XP_017273057.1 (ATP synthase F(0) complex subunit B1, mitochondrial) in Kryptolebias marmoratus

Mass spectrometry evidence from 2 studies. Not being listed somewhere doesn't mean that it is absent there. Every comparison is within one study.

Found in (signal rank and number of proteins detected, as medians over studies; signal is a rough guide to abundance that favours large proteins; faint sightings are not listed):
- forebrain  rank 260 of 1200 (1 study)
- liver  rank 240 of 800 (1 study)
- brain  rank 290 of 810 (1 study)